== Human MCF7 breast cancer cells: NANS knockdown versus non-targeting control ==

NANS (N-acetylneuraminate-9-phosphate synthase) catalyses a step in the synthesis of sialic acid, the sugar that caps many glycoproteins and glycolipids. The study proposes that NANS also stabilizes the Hippo pathway kinase LATS2 independently of its enzyme activity, promoting growth and resistance to endocrine therapy and CDK4/6 inhibitors in hormone receptor-positive breast cancer. MCF7 cells stably expressing a guide RNA against NANS (sgNANS #2) were compared with cells carrying a non-targeting control guide, using label-free data-independent acquisition proteomics of whole-cell lysates.

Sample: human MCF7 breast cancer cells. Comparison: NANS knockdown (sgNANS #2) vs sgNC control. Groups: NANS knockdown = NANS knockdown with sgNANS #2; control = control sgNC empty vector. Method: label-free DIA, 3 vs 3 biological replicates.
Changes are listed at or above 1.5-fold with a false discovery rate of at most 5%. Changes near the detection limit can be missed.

Of 8861 proteins compared, 2 were higher and 1 lower in “NANS knockdown” than in “control”.

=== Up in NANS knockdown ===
gene	accession	description	fold	replicates agreeing
IFIT1	P09914	Antiviral innate immune response effector IFIT1	2.2-fold	3/3
SAMD9	Q5K651	Sterile alpha motif domain-containing protein 9	1.7-fold	3/3

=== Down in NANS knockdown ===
gene	accession	name	fold	replicates agreeing
NANS	Q9NR45	N-acetylneuraminate-9-phosphate synthase	16-fold	3/3

NANS itself drops sharply, confirming efficient depletion, while few other proteins pass the strict significance test. The two proteins that rise, IFIT1 and SAMD9, are interferon-stimulated genes, so their increase may reflect an innate immune response in the guide-expressing line rather than a specific consequence of losing NANS. Only one guide was profiled, so off-target effects cannot be ruled out.